# BAZ2B (Bromodomain adjacent to zinc finger domain protein 2B) in Homo sapiens [Q9UIF8]

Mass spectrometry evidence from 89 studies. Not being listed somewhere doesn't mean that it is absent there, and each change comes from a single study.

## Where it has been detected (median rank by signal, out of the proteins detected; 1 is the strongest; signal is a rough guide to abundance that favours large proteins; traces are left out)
- decidua: rank 190 of 1900 (1 study)
- D283 Med cells: rank 990 of 9600 (1 study)
- gastric cancer cell lines: rank 1300 of 7500 (1 study)
- testis: rank 1300 of 5700 (1 study)
- iPSC-derived neuronal cells: rank 1700 of 7600 (1 study)
- liver spheroids: rank 1500 of 5900 (1 study)
- iPSC-derived neural cells: rank 2000 of 8300 (1 study)
- U2OS cells: rank 2900 of 8700 (3 studies, 2800 to 6800)
- pancreatic tumor: rank 2900 of 7600 (1 study)
- RC-K8 cells: rank 3000 of 7800 (1 study)
- cardiac organoids: rank 2900 of 6600 (1 study)
- AML cells: rank 2900 of 6000 (1 study)
- ileum: rank 2200 of 3500 (1 study)
- MM.1S cells: rank 3500 of 8300 (1 study)
- TT cells: rank 3500 of 8100 (1 study)
- EOL-1 cells: rank 3200 of 5900 (1 study)
- HEK293 cells: rank 3800 of 8500 (4 studies, 2300 to 5400)
- embryonic stem cells: rank 4100 of 9300 (2 studies, 3400 to 4800)
- A549 cells (Homo sapiens with Influenza A virus): rank 4000 of 8600 (1 study)
- foreskin fibroblasts: rank 4100 of 9000 (1 study)
- induced neurons: rank 3800 of 7600 (3 studies, 1100 to 4600)
- A-498 cells: rank 3800 of 7400 (1 study)
- embryoid bodies: rank 3900 of 7200 (1 study)
- proximal tubular epithelial cells: rank 3600 of 6400 (1 study)
- MDA-MB-468 cells: rank 4900 of 11000 (1 study)
- induced pluripotent stem cells: rank 4100 of 7600 (2 studies, 3900 to 4400)
- LS180 cells: rank 5000 of 11000 (1 study)
- iPSC-derived dopaminergic neurons: rank 4500 of 8800 (1 study)
- SH-SY5Y cells: rank 4800 of 9400 (3 studies, 2200 to 6100)
- N/TERT-1 keratinocytes: rank 4100 of 6900 (1 study)
- fibroblasts (Homo sapiens with human cytomegalovirus): rank 4100 of 6600 (1 study)
- T-REx-293 cells: rank 4800 of 8900 (1 study)
- OV231 cells: rank 4300 of 7200 (1 study)
- MEL202 R625G-DEG cells: rank 4600 of 7900 (1 study)
- cancer cell lines: rank 4400 of 7300 (1 study)
- 1321N1 cells: rank 5400 of 11000 (1 study)
- HT-29 cells: rank 4300 of 6800 (1 study)
- cultured cancer cells: rank 4900 of 8300 (1 study)
- KM12 cells: rank 4400 of 6700 (1 study)
- CD34+ hematopoietic stem/progenitor cells: rank 4500 of 7000 (1 study)
- medulloblastoma: rank 4900 of 8200 (1 study)
- medulloblastoma tumor: rank 4900 of 8300 (1 study)
- KBM-7 cells: rank 4700 of 7500 (1 study)
- iPSC-derived neurons: rank 4900 of 8200 (2 studies, 4500 to 5400)
- NCI-H1568 cells: rank 4600 of 7200 (1 study)
- Huh7 cells: rank 5300 of 9000 (2 studies, 3600 to 7000)
- HAP1 cells: rank 5000 of 7900 (4 studies, 4000 to 5600)
- Merkel cell carcinoma xenograft tumor (Homo sapiens with Mus musculus): rank 5800 of 11000 (1 study)
- Mast97 cells: rank 5400 of 8700 (1 study)
- MAST109 cells: rank 5400 of 8700 (1 study)
- MV4-11 cells: rank 5100 of 7700 (2 studies, 3900 to 6200)
- NB1 cells: rank 5400 of 8300 (2 studies, 4500 to 6300)
- OVCAR-3 cells: rank 5100 of 7300 (1 study)
- lentoid bodies: rank 5700 of 8700 (1 study)
- SK-MEL-28 cells: rank 6400 of 11000 (1 study)
- kidney tubular epithelial cells: rank 6000 of 9200 (1 study)
- KCNR cells: rank 6100 of 8700 (1 study)
- iPSC-derived cardiomyocytes: rank 6900 of 11000 (1 study)
- NCI-H660 cells: rank 6400 of 9500 (1 study)
- SNU-C5 cells (Homo sapiens with Escherichia coli): rank 6400 of 9100 (1 study)

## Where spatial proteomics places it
- nucleus, including nucleolus: HCC827 cells, MCF7 cells, NCI-H322 cells
- nucleus: NCI-H727 cells, HEK293 cells

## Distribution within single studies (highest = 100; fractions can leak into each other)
- MCF7 cells 100, HCC70 cells 93, LCC2 cells 93, HCC1569 cells 83, down to SK-BR-3 cells 48
- MCF7 cells 100, HCC38 cells 74, SUM149PT cells 74, HCC1143 cells 64, down to T47D cells 47
- KOPN-8 cells 100, TMD5 cells 61, COG-LL-402h cells 58, Kasumi-10 cells 52, down to HAL-01 cells 15
- TT cells 100, SU.86.86 cells 10, COR-L24 cells 5, KYSE-270 cells 1
- fractions of neural stem cells: nucleus 100, whole 12, cytosol 12

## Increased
- embryoid bodies differentiated from human hi12 iPSCs vs human hi12 induced pluripotent stem cells | embryoid bodies vs iPSCs | 1.3x (n=3)
- human hiPSC-derived Ngn2-induced neurons vs human hiPSCs | Ngn2-induced neurons (18 days) vs hiPSCs | 14x (n=2)
- H9 human embryonic stem cells differentiating into induced neurons by NGN2 induction | day 8 vs day 0 of neuronal differentiation | 1.7x (n=2)
- H9 human embryonic stem cells differentiating into induced neurons by NGN2 induction | day 10 vs day 0 of neuronal differentiation | 1.7x (n=2)
- H9 human embryonic stem cells differentiating into induced neurons by NGN2 induction | day 12 vs day 0 of neuronal differentiation | 1.9x (n=2)
- human iPSC-derived cells carrying doxycycline-inducible NGN2, cultured feeder-free | day 7 of neuronal induction vs undifferentiated iPSCs | 2.3x (n=3)
- human iPSC-derived cells carrying doxycycline-inducible NGN2, cultured feeder-free | day 14 of neuronal induction vs undifferentiated iPSCs | 2x (n=3)
- human KOLF2.1J iPSCs differentiated into neurons in culture | day 3 of neuronal differentiation vs undifferentiated iPSCs | 3.9x (n=5)
- human KOLF2.1J iPSCs differentiated into neurons in culture | day 7 of neuronal differentiation vs undifferentiated iPSCs | 6.4x (n=5)
- human KOLF2.1J iPSCs differentiated into neurons in culture | day 10 of neuronal differentiation vs undifferentiated iPSCs | 4.3x (n=5)
- human KOLF2.1J iPSCs differentiated into neurons in culture | day 14 of neuronal differentiation vs undifferentiated iPSCs | 3.5x (n=5); this study has 2 more such comparisons
- human NGN3-inducible iPSC-derived neurons (NGN3m line) differentiated in culture | day 5 vs day 0 of doxycycline-induced NGN3 differentiation | quantified only in Day 5 (n=3)
- human NGN3-inducible iPSC-derived neurons (NGN3m line) differentiated in culture | day 5 vs day 3 of doxycycline-induced NGN3 differentiation | 3.3x (n=3)
- human K029A melanoma cells | pitavastatin (24 h) vs DMSO, in BRAF-inhibitor resistant cells | 1.4x (n=3)
- early-stage non-small cell lung cancer tumours | large cell neuroendocrine carcinoma vs adenocarcinoma | 1.6x (n=10)
- human PaTu-8902 pancreatic cancer cells | 500 nM brequinar (7 days) vs DMSO | 1.6x (n=3)
- human PaTu-8902 pancreatic cancer cells | 5 uM brequinar (7 days) vs DMSO | 1.7x (n=3)
- human RC-K8 lymphoma cell clones | ZNF217 knockout vs wild type | 1.9x (n=4)
- human ReNcell neural stem cells differentiated into neurons | day 3 vs day 0 of neuronal induction, 2D culture | 1.3x (n=2)

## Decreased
- cultured human cells (FamB set) | Torin plus ATR inhibitor vs Torin alone | 1.3x (n=4)
- human IMR90 lung fibroblasts | replicative senescence vs proliferative cells | 1.9x (n=4)
- human induced pluripotent stem cells 201B7 vs human dermal fibroblasts HDF1388 in culture | iPSC 201B7 vs parental dermal fibroblasts | 2.9x (n=3)
- human iPSC-derived (KOLF2.1J) neurons differentiated for 21 days | H1N1 (MOI 5, 48 h) vs mock infection | 1.6x (n=3)
- human K029A melanoma cells | chronic BRAF-inhibitor resistant vs parental, both DMSO-treated | 2.3x (n=3)
- human K562 chronic myeloid leukemia cells and their imatinib-resistant derivative ImR | imatinib-resistant ImR vs parental K562, both drug-free | 1.5x (n=4)
- human MCF7 breast cancer cells | STARD7 shRNA knockdown vs control shRNA | 1.5x (n=3)
- human ReNcell neural stem cells differentiated into neurons | day 18 vs day 0 of neuronal induction, 2D culture | 1.9x (n=2)
- human ReNcell neural stem cells differentiated into neurons | day 3 vs day 0 of neuronal induction, 3D culture | 1.5x (n=2)
- human ReNcell neural stem cells differentiated into neurons | day 18 vs day 0 of neuronal induction, 3D culture | 1.4x (n=2)
- intact dorsal forebrain-enriched telencephalic organoids grown from human H9 embryonic stem cells | day 90 vs day 60 | 1.3x (n=3)

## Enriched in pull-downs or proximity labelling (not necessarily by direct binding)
- streptavidin pull-downs of biotinylated proteins from human A549 cells expressing BRD9-TurboID vs streptavidin pull-downs of biotinylated proteins from human A549 cells expressing mCherry-TurboID | BRD9-TurboID vs mCherry-TurboID control | 6.4x (n=3)
- streptavidin pull-downs of biotinylated proteins from human MRC-5/hTERT lung fibroblasts expressing TurboID fusions | IRF9-TurboID vs TurboID-GFP, both with IFN-α2 for 20 min | quantified only in IRF9 20 min (n=3)
- streptavidin pull-downs of biotinylated proteins from human MRC-5/hTERT lung fibroblasts expressing TurboID fusions | IRF9-TurboID vs TurboID-GFP, both with IFN-α2 for 120 min | quantified only in IRF9 120 min (n=3)
- neutravidin pull-downs of biotinylated proteins from human NB4 cells expressing BirA ligase | C/EBPα p42-BirA vs BirA alone | quantified only in p42-BirA (n=8)
- neutravidin pull-downs of biotinylated proteins from human NB4 cells expressing BirA ligase | C/EBPα p30-BirA vs BirA alone | quantified only in p30-BirA (n=4)
- human NCI-H69 small cell lung cancer cells | EZH2 ProtA-TurboID vs IgG control, after DMSO | 2.5x (n=3)
- streptavidin pull-downs of biotinylated proteins from human RKO cells expressing TurboID-TRIM52 vs streptavidin pull-downs of biotinylated proteins from human RKO cells expressing TurboID-EGFP | TurboID-TRIM52 pull-down vs TurboID-EGFP pull-down, both with epoxomicin | 5.3x (n=3)

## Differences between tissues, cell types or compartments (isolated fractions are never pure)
- human neural stem cells | nucleus vs whole cell input | 8.3x higher (n=4)
- human neural stem cells | nucleus vs cytosol | 7.4x higher (n=4)

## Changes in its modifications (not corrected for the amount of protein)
- K2056 acetylation (Q9UIF8): human HAP1 cells | MS-275 (3 µM, 24 h) vs untreated | 1.5x higher (n=3)
- K968 acetylation (Q9UIF8): human HAP1 cells | HDAC2 knockout with catalytically inactive HDAC2 vs wild type | 1.6x higher (n=3)
- S1541 phosphorylation (Q9UIF8): human RC-K8 lymphoma cell clones | ZNF217 knockout vs wild type | 2.3x higher (n=4)
- S1592 phosphorylation (Q9UIF8): human HaCaT cells | 10% serum (10 min) vs untreated | 3.1x lower (n=4)
- S1618 phosphorylation (Q9UIF8): human PANC-1 pancreatic carcinoma cells | vvDD-IL2 vaccinia virus infection vs mock | 1.4x lower (n=4)
- S1618 phosphorylation (Q9UIF8): human RC-K8 lymphoma cell clones | ZNF217 knockout vs wild type | 1.6x higher (n=4)
- S1678 phosphorylation (Q9UIF8): human RPE-1 retinal pigment epithelial cells | DYRK1A(WT)-SFB overexpression vs parental | 2.2x higher (n=4)
- S1678 phosphorylation (Q9UIF8): human RPE-1 retinal pigment epithelial cells | kinase-dead DYRK1A(K188R)-SFB vs wild-type DYRK1A-SFB overexpression | 2.5x lower (n=4)
- S1680 phosphorylation (Q9UIF8): human NCI-H358 lung cancer cells | MRTX1257 (24 h) vs DMSO | 1.5x higher (n=4)
- S1680 phosphorylation (Q9UIF8): human RC-K8 lymphoma cell clones | ZNF217 knockout vs wild type | 1.9x higher (n=4)
- S1680 phosphorylation (Q9UIF8): human RPE-1 retinal pigment epithelial cells | DYRK1A(WT)-SFB overexpression vs parental | 2.2x higher (n=4)
- S1680 phosphorylation (Q9UIF8): human RPE-1 retinal pigment epithelial cells | kinase-dead DYRK1A(K188R)-SFB vs wild-type DYRK1A-SFB overexpression | 2.3x lower (n=4)
- S1680 phosphorylation (Q9UIF8): human pluripotent stem cells differentiating into cerebral organoids | 4 days vs 0 min of differentiation | 1.3x higher (n=4)
- S1680 phosphorylation (Q9UIF8): human pluripotent stem cells differentiating into cerebral organoids | 8 days vs 0 min of differentiation | 1.9x higher (n=4)
- S1680 phosphorylation (Q9UIF8): human SU-DHL-4 cells | additional 10% serum (10 min) vs untreated | 28x higher (n=4)
- S2019 phosphorylation (Q9UIF8): human OVCAR5 ovarian cancer cells | cisplatin for 24 h vs untreated, V5 control cells | 2.3x higher (n=4)
- S728 phosphorylation (Q9UIF8): human BT-474 cells | 10% serum (10 min) vs untreated | 1.6x lower (n=4)
- T1283 phosphorylation (Q9UIF8): human pluripotent stem cells differentiating into cerebral organoids | 8 days vs 0 min of differentiation | 1.8x higher (n=4)
- T2014 phosphorylation (Q9UIF8): human MIA PaCa-2 pancreatic cancer cells | MRTX1257 (24 h) vs DMSO | 1.4x lower (n=4)
- T2014 phosphorylation (Q9UIF8): human OVCAR5 ovarian cancer cells | cisplatin for 24 h vs untreated, V5 control cells | 1.7x higher (n=4)
- T2014 phosphorylation (Q9UIF8): human OVCAR5 ovarian cancer cells | cisplatin for 24 h vs untreated, V5-CT45 cells | 2.6x higher (n=4)
- T2014 phosphorylation (Q9UIF8): human RC-K8 lymphoma cell clones | ZNF217 knockout vs wild type | 2.1x higher (n=4)
- T549 phosphorylation (Q9UIF8): human ML-1 cells | 10% serum (10 min) vs untreated | 6.8x higher (n=4)